Title: Aedes aegypti Uncharacterized protein (5566236)

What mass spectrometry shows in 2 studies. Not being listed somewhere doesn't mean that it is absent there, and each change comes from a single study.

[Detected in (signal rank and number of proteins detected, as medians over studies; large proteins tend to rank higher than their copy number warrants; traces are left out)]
• testis (Aedes aegypti with Wolbachia pipientis) | no. 70 of 2400 (1 study)
• Aag-2 cells (Aedes aegypti with Chikungunya virus) | no. 110 of 1300 (1 study)
• Aag-2 cells | no. 120 of 1400 (1 study)
• embryo (Aedes aegypti with Wolbachia pipientis) | no. 440 of 1000 (1 study)

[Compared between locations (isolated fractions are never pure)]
• early embryo vs testis — Aedes aegypti — 4.3× lower (n=3)